Proximity interactome of C-terminally BirA*-tagged optineurin in human hTERT RPE-1 cells

Optineurin (OPTN) is a multifunctional adaptor that acts in selective autophagy and vesicle trafficking, and it dampens NF-κB and IRF3 signalling downstream of viral RNA sensors. In this experiment, RPE-1 retinal pigment epithelial cells stably expressed OPTN with the biotin ligase BirA* attached to its C-terminus, so that proteins near the bait became biotinylated. After labelling with biotin, these proteins were isolated by streptavidin pull-down. The pull-downs were compared with those from cells expressing BirA* alone.

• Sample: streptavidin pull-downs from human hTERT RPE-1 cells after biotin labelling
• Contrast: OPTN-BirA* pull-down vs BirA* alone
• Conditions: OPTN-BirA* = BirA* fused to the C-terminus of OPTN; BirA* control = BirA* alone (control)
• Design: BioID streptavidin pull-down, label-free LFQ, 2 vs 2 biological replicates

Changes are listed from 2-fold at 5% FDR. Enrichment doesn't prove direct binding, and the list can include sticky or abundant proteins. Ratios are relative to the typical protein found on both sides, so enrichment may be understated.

Of 564 proteins compared, 19 were enriched.

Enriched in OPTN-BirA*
• OPTN, Optineurin: 61000-fold, 2/2 agree, q=0.0006
• MTMR6, Phosphatidylinositol-3,5-bisphosphate 3-phosphatase MTMR6: 14-fold, 2/2 agree, q=0.01
• DYNLL1, Dynein light chain 1, cytoplasmic: 12-fold, 2/2 agree, q=0.008
• CYLD, Ubiquitin carboxyl-terminal hydrolase CYLD: 7.8-fold, 2/2 agree, q=0.01
• DNAJB1, DnaJ homolog subfamily B member 1: 6-fold, 2/2 agree, q=0.008
• TBC1D2, TBC1 domain family member 2A: 3.6-fold, 2/2 agree, q=0.04
• TMEM263, Transmembrane protein 263: 3.5-fold, 2/2 agree, q=0.02
• AIMP1, Aminoacyl tRNA synthase complex-interacting multifunctional protein 1: 3.4-fold, 2/2 agree, q=0.04
• CCDC88A, Girdin: 2.9-fold, 2/2 agree, q=0.04
• FLOT2, Flotillin-2: 2.8-fold, 2/2 agree, q=0.02
• TBC1D15, TBC1 domain family member 15: 2.7-fold, 2/2 agree, q=0.02
• RPL7, Large ribosomal subunit protein uL30: 2.5-fold, 2/2 agree, q=0.03
• CAMK2D, Calcium/calmodulin-dependent protein kinase type II subunit delta: 2.4-fold, 2/2 agree, q=0.05
• H3-3A/H3-5, Histone H3.3: 2.3-fold, 2/2 agree, q=0.04
• SH3RF1, E3 ubiquitin-protein ligase SH3RF1: 2.2-fold, 2/2 agree, q=0.03
• ARHGAP29, Rho GTPase-activating protein 29: 2.2-fold, 2/2 agree, q=0.04
• DYNC1H1, Cytoplasmic dynein 1 heavy chain 1: 2.2-fold, 2/2 agree, q=0.04
• GAPVD1, GTPase-activating protein and VPS9 domain-containing protein 1: 2.1-fold, 2/2 agree, q=0.04
• DYNC1I2, Cytoplasmic dynein 1 intermediate chain 2: 2.1-fold, 2/2 agree, q=0.03

The lipid phosphatase MTMR6 is one of the most enriched proteins, alongside the deubiquitinase CYLD and the dynein light chain DYNLL1. TBC-domain Rab regulators TBC1D2 and TBC1D15 also appear, fitting optineurin's role in membrane trafficking. Enrichment in proximity labelling reflects nearness to the bait rather than proven direct binding.